**5'-Methylthioinosine**

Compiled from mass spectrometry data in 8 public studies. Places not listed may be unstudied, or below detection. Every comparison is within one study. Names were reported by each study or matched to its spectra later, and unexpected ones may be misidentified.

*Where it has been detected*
  feces (Rattus norvegicus) [2 studies]
  feces (Acinonyx jubatus) [1 study]
  cultured cells (Actinomycetales) [1 study]
  cultured cells (Amycolatopsis) [1 study]
  cultured cells (Amycolatopsis japonicum) [1 study]
  feces (Mus musculus) [1 study]

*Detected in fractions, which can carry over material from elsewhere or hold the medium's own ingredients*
  cultured cells, culture medium (Calothrix sp.) [1 study]
  cultured cells, culture medium (Synechococcus elongatus) [1 study]
  cultured cells, culture medium (Tolypothrix tenuis) [1 study]